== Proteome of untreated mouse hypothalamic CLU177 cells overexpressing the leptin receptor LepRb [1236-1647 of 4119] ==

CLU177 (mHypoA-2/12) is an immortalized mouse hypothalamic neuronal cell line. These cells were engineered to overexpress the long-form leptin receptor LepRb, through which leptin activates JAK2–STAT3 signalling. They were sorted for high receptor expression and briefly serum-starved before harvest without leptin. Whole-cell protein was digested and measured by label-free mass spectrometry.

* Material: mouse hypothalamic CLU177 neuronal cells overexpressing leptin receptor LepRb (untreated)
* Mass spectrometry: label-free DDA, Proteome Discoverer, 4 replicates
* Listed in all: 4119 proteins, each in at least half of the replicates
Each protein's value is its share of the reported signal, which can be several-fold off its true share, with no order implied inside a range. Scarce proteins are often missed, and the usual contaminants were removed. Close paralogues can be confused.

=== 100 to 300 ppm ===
gene name	protein name
Atad3a	ATPase family AAA domain-containing protein 3A
Itpa	Inosine triphosphate pyrophosphatase
Rab21	Ras-related protein Rab-21
Utp20	Small subunit processome component 20 homolog

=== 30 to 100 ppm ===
gene	name
Aatf	Protein AATF
Abcg2	Broad substrate specificity ATP-binding cassette transporter ABCG2
Abhd14b	Putative protein-lysine deacylase ABHD14B
Abi1	Abl interactor 1
Acaa2	3-ketoacyl-CoA thiolase, mitochondrial
Acadl	Long-chain specific acyl-CoA dehydrogenase, mitochondrial
Acads	Short-chain specific acyl-CoA dehydrogenase, mitochondrial
Acap2	Arf-GAP with coiled-coil, ANK repeat and PH domain-containing protein 2
Aco1	Cytoplasmic aconitate hydratase
Acsl5	Long-chain-fatty-acid--CoA ligase 5
Adnp	Activity-dependent neuroprotector homeobox protein
Ahcyl1	S-adenosylhomocysteine hydrolase-like protein 1
Ampd2	AMP deaminase 2
Ankfy1	Rabankyrin-5
Ankrd17	Ankyrin repeat domain-containing protein 17
Ano6	Anoctamin-6
Anxa11	Annexin A11
Ap1g1	AP-1 complex subunit gamma-1
Ap1m1	AP-1 complex subunit mu-1
Ap3b1	AP-3 complex subunit beta-1
Ap3d1	AP-3 complex subunit delta-1
Arf6	ADP-ribosylation factor 6
Arfgap2	ADP-ribosylation factor GTPase-activating protein 2
Arhgef2	Rho guanine nucleotide exchange factor 2
Arl1	ADP-ribosylation factor-like protein 1
Arl3	ADP-ribosylation factor-like protein 3
Arpp19	cAMP-regulated phosphoprotein 19
Asah1	Acid ceramidase
Ash2l	Set1/Ash2 histone methyltransferase complex subunit ASH2
Asl	Argininosuccinate lyase
Asph	Aspartyl/asparaginyl beta-hydroxylase
Atad1	Outer mitochondrial transmembrane helix translocase
Atad2	ATPase family AAA domain-containing protein 2
Atg3	Ubiquitin-like-conjugating enzyme ATG3
Atp1b3	Sodium/potassium-transporting ATPase subunit beta-3
Atp2b1	Plasma membrane calcium-transporting ATPase 1
Atp5pd	ATP synthase peripheral stalk subunit d, mitochondrial
Atp6v0d1	V-type proton ATPase subunit d 1
Atp6v1c1	V-type proton ATPase subunit C 1
Atrx	Transcriptional regulator ATRX
Atxn2	Ataxin-2
Axl	Tyrosine-protein kinase receptor UFO
Bag2	BAG family molecular chaperone regulator 2
Baiap2	BAR/IMD domain-containing adapter protein 2
Bax	Apoptosis regulator BAX
Bid	BH3-interacting domain death agonist
Bin1	Myc box-dependent-interacting protein 1
Brix1	Ribosome biogenesis protein BRX1 homolog
Bysl	Bystin
Bzw2	eIF5-mimic protein 1
C3	Complement C3
C4b	Complement C4-B
Camk2d	Calcium/calmodulin-dependent protein kinase type II subunit delta
Carm1	Histone-arginine methyltransferase CARM1
Cbx1	Chromobox protein homolog 1
Ccar1	Cell division cycle and apoptosis regulator protein 1
Ccdc22	Coiled-coil domain-containing protein 22
Ccdc9	Coiled-coil domain-containing protein 9
Ccn1	CCN family member 1
Cdk4	Cyclin-dependent kinase 4
Celf1	CUGBP Elav-like family member 1
Cep170	Centrosomal protein of 170 kDa
Cert1	Ceramide transfer protein
Cggbp1	CGG triplet repeat-binding protein 1
Chp1	Calcineurin B homologous protein 1
Chtf18	Chromosome transmission fidelity protein 18 homolog
Ciapin1	Anamorsin
Cisd1	CDGSH iron-sulfur domain-containing protein 1
Clasp1	CLIP-associating protein 1
Clint1	Clathrin interactor 1
Clpx	ATP-dependent clpX-like chaperone, mitochondrial
Cmpk1	UMP-CMP kinase
Cnpy3	Protein canopy homolog 3
Cobll1	Cordon-bleu protein-like 1
Col3a1	Collagen alpha-1(III) chain
Cops6	COP9 signalosome complex subunit 6
Cops7a	COP9 signalosome complex subunit 7a
Cops8	COP9 signalosome complex subunit 8
Copz1	Coatomer subunit zeta-1
Cpe	Carboxypeptidase E
Cpsf1	Cleavage and polyadenylation specificity factor subunit 1
Cpsf2	Cleavage and polyadenylation specificity factor subunit 2
Crip2	Cysteine-rich protein 2
Crtap	Cartilage-associated protein
Csnk1a1	Casein kinase I isoform alpha
Csnk2a2	Casein kinase II subunit alpha'
Cspg4	Chondroitin sulfate proteoglycan 4
Csrp2	Cysteine and glycine-rich protein 2
Ctbp1	C-terminal-binding protein 1
Ctcf	Transcriptional repressor CTCF
Ctsa	Lysosomal protective protein
Cyrib	CYFIP-related Rac1 interactor B
Dab2	Disabled homolog 2
Dad1	Dolichyl-diphosphooligosaccharide--protein glycosyltransferase subunit DAD1
Dag1	Dystroglycan 1
Dazap1	DAZ-associated protein 1
Dcaf8	DDB1- and CUL4-associated factor 8
Dclk1	Serine/threonine-protein kinase DCLK1
Dlgap5	Disks large-associated protein 5
Dnajc9	DnaJ homolog subfamily C member 9
Dock7	Dedicator of cytokinesis protein 7
Dync1li2	Cytoplasmic dynein 1 light intermediate chain 2
Ebna1bp2	Probable rRNA-processing protein EBP2
Eci1	Enoyl-CoA delta isomerase 1, mitochondrial
Edf1	Endothelial differentiation-related factor 1
Eea1	Early endosome antigen 1
Eef1e1	Eukaryotic translation elongation factor 1 epsilon-1
Eif1ax	Eukaryotic translation initiation factor 1A, X-chromosomal
Eif2b1	Translation initiation factor eIF2B subunit alpha
Eif4a2	Eukaryotic initiation factor 4A-II
Eloc	Elongin-C
Elp1	Elongator complex protein 1
Emc2	ER membrane protein complex subunit 2
Eml4	Echinoderm microtubule-associated protein-like 4
Eno3	Beta-enolase
Eps15l1	Epidermal growth factor receptor substrate 15-like 1
Ercc6l	DNA excision repair protein ERCC-6-like
Ergic1	Endoplasmic reticulum-Golgi intermediate compartment protein 1
Erp44	Endoplasmic reticulum resident protein 44
Esf1	ESF1 homolog
Esyt2	Extended synaptotagmin-2
Exosc10	Exosome complex component 10
Exosc7	Exosome complex exonuclease RRP42
Fabp5	Fatty acid-binding protein 5
Faf2	FAS-associated factor 2
Fam114a1	Protein Noxp20
Fam3c	Protein FAM3C
Fam50a	Protein FAM50A
Fam98a	Protein FAM98A
Fam98b	Protein FAM98B
Farp1	FERM, ARHGEF and pleckstrin domain-containing protein 1
Fermt2	Fermitin family homolog 2
Filip1l	Filamin A-interacting protein 1-like
Fip1l1	Pre-mRNA 3'-end-processing factor FIP1
Fkbp5	Peptidyl-prolyl cis-trans isomerase FKBP5
Fmr1	Fragile X messenger ribonucleoprotein 1
Fnta	Protein farnesyltransferase/geranylgeranyltransferase type-1 subunit alpha
Ftsj3	pre-rRNA 2'-O-ribose RNA methyltransferase FTSJ3
Fundc2	FUN14 domain-containing protein 2
Gaa	Lysosomal alpha-glucosidase
Gak	Cyclin-G-associated kinase
Gar1	H/ACA ribonucleoprotein complex subunit 1
Gcat	2-amino-3-ketobutyrate coenzyme A ligase, mitochondrial
Gclc	Glutamate--cysteine ligase catalytic subunit
Gigyf2	GRB10-interacting GYF protein 2
Glod4	Glyoxalase domain-containing protein 4
Gmds	GDP-mannose 4,6 dehydratase
Gng5	Guanine nucleotide-binding protein G(I)/G(S)/G(O) subunit gamma-5
Gnl1	Guanine nucleotide-binding protein-like 1
Gns	N-acetylglucosamine-6-sulfatase
Gorasp2	Golgi reassembly-stacking protein 2
Gosr2	Golgi SNAP receptor complex member 2
Grpel1	GrpE protein homolog 1, mitochondrial
Gtf2e2	General transcription factor IIE subunit 2
Gtf2i	General transcription factor II-I
Gtpbp1	GTP-binding protein 1
Hdac1	Histone deacetylase 1
Hdac2	Histone deacetylase 2
Hectd1	E3 ubiquitin-protein ligase HECTD1
Hells	Lymphocyte-specific helicase
Hgh1	Protein HGH1 homolog
Hm13	Signal peptide peptidase
Hmgb3	High mobility group protein B3
Hnrnph2	Heterogeneous nuclear ribonucleoprotein H2
Hpcal1	Hippocalcin-like protein 1
Hspbp1	Hsp70-binding protein 1
Idi1	Isopentenyl-diphosphate Delta-isomerase 1
Igf2bp2	Insulin-like growth factor 2 mRNA-binding protein 2
Ik	Protein Red
Inf2	Inverted formin-2
Irgm1	Immunity-related GTPase family M protein 1
Kif2a	Kinesin-like protein KIF2A
Kif2c	Kinesin-like protein KIF2C
Krr1	KRR1 small subunit processome component homolog
Lamc1	Laminin subunit gamma-1
Larp7	La-related protein 7
Ldlr	Low-density lipoprotein receptor
Lgals9	Galectin-9
Lmnb2	Lamin-B2
Lnpep	Leucyl-cystinyl aminopeptidase
Lrpap1	Alpha-2-macroglobulin receptor-associated protein
M6pr	Cation-dependent mannose-6-phosphate receptor
Mad2l1	Mitotic spindle assembly checkpoint protein MAD2A
Map1a	Microtubule-associated protein 1A
Map1s	Microtubule-associated protein 1S
Map2k1	Dual specificity mitogen-activated protein kinase kinase 1
Map2k2	Dual specificity mitogen-activated protein kinase kinase 2
Map2k3	Dual specificity mitogen-activated protein kinase kinase 3
Map3k20	Mitogen-activated protein kinase kinase kinase 20
Mbd2	Methyl-CpG-binding domain protein 2
Mesd	LRP chaperone MESD
Mob1a	MOB kinase activator 1A
Mpp1	55 kDa erythrocyte membrane protein
Mprip	Myosin phosphatase Rho-interacting protein
Mrpl12	Large ribosomal subunit protein bL12m
Msh2	DNA mismatch repair protein Msh2
Msmo1	Methylsterol monooxygenase 1
Mtatp8	ATP synthase F(0) complex subunit 8
Myh7b	Myosin-7B
Myl9	Myosin regulatory light polypeptide 9
Nae1	NEDD8-activating enzyme E1 regulatory subunit
Nap1l4	Nucleosome assembly protein 1-like 4
Naxe	NAD(P)H-hydrate epimerase
Ncln	BOS complex subunit NCLN
Ncoa5	Nuclear receptor coactivator 5
Ndrg3	Protein NDRG3
Ndufa8	NADH dehydrogenase [ubiquinone] 1 alpha subcomplex subunit 8
Ndufa9	NADH dehydrogenase [ubiquinone] 1 alpha subcomplex subunit 9, mitochondrial
Ndufb5	NADH dehydrogenase [ubiquinone] 1 beta subcomplex subunit 5, mitochondrial
Ndufv1	NADH dehydrogenase [ubiquinone] flavoprotein 1, mitochondrial
Nfkb2	Nuclear factor NF-kappa-B p100 subunit
Nhp2	H/ACA ribonucleoprotein complex subunit 2
Nif3l1	NIF3-like protein 1
Nisch	Nischarin
Nmt2	Glycylpeptide N-tetradecanoyltransferase 2
Nol10	Nucleolar protein 10
Nol7	U3 small nucleolar RNA-associated protein NOL7
Nop16	Nucleolar protein 16
Npm3	Nucleoplasmin-3
Nptn	Neuroplastin
Nt5c3a	Cytosolic 5'-nucleotidase 3A
Nt5c3b	7-methylguanosine phosphate-specific 5'-nucleotidase
Nucb1	Nucleobindin-1
Nup160	Nuclear pore complex protein Nup160
Nup54	Nuclear pore complex protein Nup54
Nup58	Nucleoporin p58/p45
Nvl	Nuclear valosin-containing protein-like
Nxf1	Nuclear RNA export factor 1
Ogt	UDP-N-acetylglucosamine--peptide N-acetylglucosaminyltransferase 110 kDa subunit
Opa1	Dynamin-like GTPase OPA1, mitochondrial
Pafah1b3	Platelet-activating factor acetylhydrolase IB subunit alpha1
Pak1ip1	p21-activated protein kinase-interacting protein 1
Pbk	Lymphokine-activated killer T-cell-originated protein kinase
Pcmt1	Protein-L-isoaspartate(D-aspartate) O-methyltransferase
Pcnp	PEST proteolytic signal-containing nuclear protein
Pdcd6	Programmed cell death protein 6
Pdia5	Protein disulfide-isomerase A5
Pds5a	Sister chromatid cohesion protein PDS5 homolog A
Pdxk	Pyridoxal kinase
Pebp1	Phosphatidylethanolamine-binding protein 1
Pfkl	ATP-dependent 6-phosphofructokinase, liver type
Pgls	6-phosphogluconolactonase
Pgm2	Phosphopentomutase
Pgrmc2	Membrane-associated progesterone receptor component 2
Phax	Phosphorylated adapter RNA export protein
Picalm	Phosphatidylinositol-binding clathrin assembly protein
Pigs	GPI-anchor transamidase component PIGS
Plcb3	1-phosphatidylinositol 4,5-bisphosphate phosphodiesterase beta-3
Plin3	Perilipin-3
Plod1	Procollagen-lysine,2-oxoglutarate 5-dioxygenase 1
Plp2	Proteolipid protein 2
Plpbp	Pyridoxal phosphate homeostasis protein
Pmpca	Mitochondrial-processing peptidase subunit alpha
Pmpcb	Mitochondrial-processing peptidase subunit beta
Pola1	DNA polymerase alpha catalytic subunit
Poldip3	Polymerase delta-interacting protein 3
Polr1c	DNA-directed RNA polymerases I and III subunit RPAC1
Polr2b	DNA-directed RNA polymerase II subunit RPB2
Polr2h	DNA-directed RNA polymerases I, II, and III subunit RPABC3
Ppil1	Peptidyl-prolyl cis-trans isomerase-like 1
Ppp1r18	Phostensin
Ppp1r7	Protein phosphatase 1 regulatory subunit 7
Ppp2r1b	Serine/threonine-protein phosphatase 2A 65 kDa regulatory subunit A beta isoform
Ppp2r2a	Serine/threonine-protein phosphatase 2A 55 kDa regulatory subunit B alpha isoform
Ppp2r5c	Serine/threonine-protein phosphatase 2A 56 kDa regulatory subunit gamma isoform
Ppp5c	Serine/threonine-protein phosphatase 5
Ppp6r3	Serine/threonine-protein phosphatase 6 regulatory subunit 3
Prim1	DNA primase small subunit
Prim2	DNA primase large subunit
Prkab1	5'-AMP-activated protein kinase subunit beta-1
Prkag1	5'-AMP-activated protein kinase subunit gamma-1
Prkci	Protein kinase C iota type
Prmt5	Protein arginine N-methyltransferase 5
Prpf4	U4/U6 small nuclear ribonucleoprotein Prp4
Prpf6	Pre-mRNA-processing factor 6
Prpsap1	Phosphoribosyl pyrophosphate synthase-associated protein 1
Psap	Prosaposin
Psme2	Proteasome activator complex subunit 2
Pttg1ip	Pituitary tumor-transforming gene 1 protein-interacting protein
Pura	Transcriptional activator protein Pur-alpha
Pus1	Pseudouridylate synthase 1 homolog
Pwp1	Periodic tryptophan protein 1 homolog
Qdpr	Dihydropteridine reductase
Qki	KH domain-containing RNA-binding protein QKI
Rab11b	Ras-related protein Rab-11B
Rae1	mRNA export factor
Rap1b	Ras-related protein Rap-1b
Rap2c	Ras-related protein Rap-2c
Rbm17	Splicing factor 45
Rbm28	RNA-binding protein 28
Rbpj	Recombining binding protein suppressor of hairless
Rexo2	Oligoribonuclease, mitochondrial
Rnps1	RNA-binding protein with serine-rich domain 1
RO60	RNA-binding protein Ro60
Rpa2	Replication protein A 32 kDa subunit
Rpf2	Ribosome production factor 2 homolog
Rps29	Small ribosomal subunit protein uS14
Rps6ka4	Ribosomal protein S6 kinase alpha-4
Rrp1	Ribosomal RNA processing protein 1 homolog A
Rrp12	RRP12-like protein
Rrs1	Ribosome biogenesis regulatory protein homolog
Rwdd1	RWD domain-containing protein 1
S100a4	Protein S100-A4
Sacm1l	Phosphatidylinositol-3-phosphatase SAC1
Sar1b	Small COPII coat GTPase SAR1B
Scarb2	Lysosome membrane protein 2
Scp2	Sterol carrier protein 2
Scrib	Protein scribble homolog
Sec23b	Protein transport protein Sec23B
Sec24a	Protein transport protein Sec24A
Sec61a1	Protein transport protein Sec61 subunit alpha isoform 1
Sec61b	Protein transport protein Sec61 subunit beta
Sec63	Translocation protein SEC63 homolog
Selenot	Thioredoxin reductase-like selenoprotein T
Sema3a	Semaphorin-3A
Sephs1	Selenide, water dikinase 1
Septin5	Septin-5
Serpinb1a	Leukocyte elastase inhibitor A
Sf3a2	Splicing factor 3A subunit 2
Sf3b4	Splicing factor 3B subunit 4
Sf3b6	Splicing factor 3B subunit 6
Sfr1	Swi5-dependent recombination DNA repair protein 1 homolog
Sgpl1	Sphingosine-1-phosphate lyase 1
Slc12a2	Solute carrier family 12 member 2
Slc25a10	Mitochondrial dicarboxylate carrier
Slc29a1	Equilibrative nucleoside transporter 1
Slc7a5	Large neutral amino acids transporter small subunit 1
Slfn9	Schlafen family member 9
Smad2	Mothers against decapentaplegic homolog 2
Smarcb1	SWI/SNF-related matrix-associated actin-dependent regulator of chromatin subfamily B member 1
Smtn	Smoothelin
Snrpb2	U2 small nuclear ribonucleoprotein B''
Snrpc	U1 small nuclear ribonucleoprotein C
Snx12	Sorting nexin-12
Snx4	Sorting nexin-4
Snx6	Sorting nexin-6
Snx7	Sorting nexin-7
Sod2	Superoxide dismutase [Mn], mitochondrial
Srp68	Signal recognition particle subunit SRP68
Srpk1	SRSF protein kinase 1
Srprb	Signal recognition particle receptor subunit beta
Stam	Signal transducing adapter molecule 1
Stx12	Syntaxin-12
Stxbp1	Syntaxin-binding protein 1
Suclg1	Succinate--CoA ligase [ADP/GDP-forming] subunit alpha, mitochondrial
Suclg2	Succinate--CoA ligase [GDP-forming] subunit beta, mitochondrial
Sumo2	Small ubiquitin-related modifier 2
Sun1	SUN domain-containing protein 1
Surf4	Surfeit locus protein 4
Swap70	Switch-associated protein 70
Tbl3	Transducin beta-like protein 3
Thoc2	THO complex subunit 2
Timm44	Mitochondrial import inner membrane translocase subunit TIM44
Timm50	Mitochondrial import inner membrane translocase subunit TIM50
Tjp1	Tight junction protein 1
Tmed2	Transmembrane emp24 domain-containing protein 2
Tmed5	Transmembrane emp24 domain-containing protein 5
Tmed9	Transmembrane emp24 domain-containing protein 9
Tmem33	Transmembrane protein 33
Tmtc3	Protein O-mannosyl-transferase TMTC3
Tnpo2	Transportin-2
Tnpo3	Transportin-3
Tns3	Tensin-3
Tomm20	Mitochondrial import receptor subunit TOM20 homolog
Tomm40	Mitochondrial import receptor subunit TOM40 homolog
Tor1aip1	Torsin-1A-interacting protein 1
Tp53bp1	TP53-binding protein 1
Tra2a	Transformer-2 protein homolog alpha
Trip10	Cdc42-interacting protein 4
Trir	Telomerase RNA component interacting RNase
Tsr1	Pre-rRNA-processing protein TSR1 homolog
Tuba1a	Tubulin alpha-1A chain
Tubb2a	Tubulin beta-2A chain
Tubg1	Tubulin gamma-1 chain
Txlna	Alpha-taxilin
Tyms	Thymidylate synthase
Uaca	Uveal autoantigen with coiled-coil domains and ankyrin repeats
Uba3	NEDD8-activating enzyme E1 catalytic subunit
Ube2o	(E3-independent) E2 ubiquitin-conjugating enzyme UBE2O
Ube4b	Ubiquitin conjugation factor E4 B
Ubl4a	Ubiquitin-like protein 4A
Ubqln2	Ubiquilin-2
Ufd1	Ubiquitin recognition factor in ER-associated degradation protein 1
Ugp2	UTP--glucose-1-phosphate uridylyltransferase
Uqcrfs1	Cytochrome b-c1 complex subunit Rieske, mitochondrial
Usp39	Ubiquitin carboxyl-terminal hydrolase 39
Utp14a	U3 small nucleolar RNA-associated protein 14 homolog A
Utp15	U3 small nucleolar RNA-associated protein 15 homolog
Vapb	Vesicle-associated membrane protein-associated protein B
Vcam1	Vascular cell adhesion protein 1
Vma21	Vacuolar ATPase assembly integral membrane protein Vma21
Vps36	Vacuolar protein-sorting-associated protein 36
Washc2	WASH complex subunit 2
Wbp11	WW domain-binding protein 11
Wdr82	WD repeat-containing protein 82
Xpot	Exportin-T
Xrcc5	X-ray repair cross-complementing protein 5
Yars2	Tyrosine--tRNA ligase, mitochondrial
Ykt6	Synaptobrevin homolog YKT6
Ythdf2	YTH domain-containing family protein 2
Zc2hc1a	Zinc finger C2HC domain-containing protein 1A
Zc3hav1	Zinc finger CCCH-type antiviral protein 1
Zmpste24	CAAX prenyl protease 1 homolog
Znf207	BUB3-interacting and GLEBS motif-containing protein ZNF207
Znf326	DBIRD complex subunit ZNF326
Zpr1	Zinc finger protein ZPR1
Zw10	Centromere/kinetochore protein zw10 homolog
Zwint	Outer kinetochore KNL1 complex subunit ZWINT